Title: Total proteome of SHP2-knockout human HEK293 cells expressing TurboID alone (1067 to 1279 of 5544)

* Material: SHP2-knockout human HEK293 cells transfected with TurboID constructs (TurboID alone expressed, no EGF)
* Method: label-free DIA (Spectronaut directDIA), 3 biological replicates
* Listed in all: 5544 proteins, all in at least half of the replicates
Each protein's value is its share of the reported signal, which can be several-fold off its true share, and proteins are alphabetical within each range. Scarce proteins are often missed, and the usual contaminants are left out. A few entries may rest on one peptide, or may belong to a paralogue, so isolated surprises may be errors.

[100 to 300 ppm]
* A0A1W2PNV4 – Actin-related protein 2/3 complex subunit 1A
* AARS1
* AARS2
* ABCD3
* ADD1
* ADSS2
* AGK
* AGPS
* AKR1A1
* AP1B1
* AP1M1
* AP2M1
* APMAP
* ARF4
* ARPC5
* ASPH
* ASS1
* ATL2
* ATP6V1G1
* BPNT1
* BZW1
* CAPN2
* CARHSP1
* CDK2
* CEBPZ
* CFL2
* CHD4
* CHERP
* CISD1
* CLPTM1
* CLTB
* COMT
* COPG1
* COPS3
* COPS4
* COPS5
* CORO1B
* COX7A2
* CPSF7
* CSNK2A1
* CSNK2B
* CSTF1
* CTBP2
* CTNNA1
* CTNND1
* CUL4B
* DCTN1
* DDRGK1
* DDT
* DDX18
* DHRS2
* DHX30
* DNAJA1
* DNAJB1
* DRG1
* DTYMK
* DYNC1I2
* EDC4
* EIF4A2
* ELAC2
* EMD
* ERP44
* EXOSC3
* FAHD1
* FIP1L1
* FKBP5
* FLOT1
* FTSJ3
* GADD45GIP1
* GARS1
* GATAD2B
* GFPT1
* GGH
* GLS
* GMFB
* GNA11
* GNAI1
* GNG5
* GPS1
* GSS
* GTPBP1
* HEBP1
* HUWE1
* IDH1
* IGF2BP2
* ITPR3
* IVD
* KRAS
* LAMP1
* LETM1
* LPCAT1
* LRPAP1
* LRRC47
* LTA4H
* MAGED2
* MAGT1
* MAPK1
* ME2
* MLEC
* MOV10
* MRPL11
* MRPL15
* MRPL38
* MRPL9
* MRPS11
* MRPS31
* MRPS6
* MSH2
* MT-ATP6
* MTA2
* MTCH1
* MTHFD1L
* MTX1
* NANS
* NAPA
* NCAPH
* NCBP1
* NCLN
* NDRG1
* NDUFA12
* NDUFA6
* NDUFC2
* NDUFS2
* NDUFS5
* NIPSNAP2
* NTPCR
* NUP107
* NUP153
* NUP35
* NUP85
* NUP98
* OCIAD1
* OGT
* OPA1
* PABPN1
* PAFAH1B1
* PAK1
* PAXX
* PBRM1
* PDAP1
* PDCD6
* PDE12
* PDS5B
* PEX14
* PFAS
* PFKL
* PGLS
* PLRG1
* POGLUT3
* POLDIP3
* POLR1C
* POLR2H
* POP1
* PPME1
* PPP2R5D
* PPP5C
* PRCP
* PRIM1
* PRKAR2A
* PSMD7
* PSME1
* PTRH2
* RAB18
* RAB5B
* RALY
* RANBP3
* RAVER1
* RBM12
* RFC3
* RPS27
* RPS6KA3
* SCAF4
* SCPEP1
* SEC24C
* SEC63
* SEPTIN11
* SH3GL1
* SKIC8
* SLC25A24
* SMARCE1
* SMC2
* SNX12
* SRP68
* SRP72
* STRAP
* SYMPK
* TBL2
* TBRG4
* TCEA1
* TM9SF2
* TMX1
* TOMM22
* TOR1AIP1
* TRMT10C
* TST
* TUBG1
* TWF1
* TXNDC12
* TXNDC17
* TXNRD1
* U2SURP
* UBAP2L
* UCHL5
* UFD1
* UQCR10
* USP39
* VCL
* VPS26A
* WDR82
* YES1
* YLPM1
* YTHDF2
* ZMPSTE24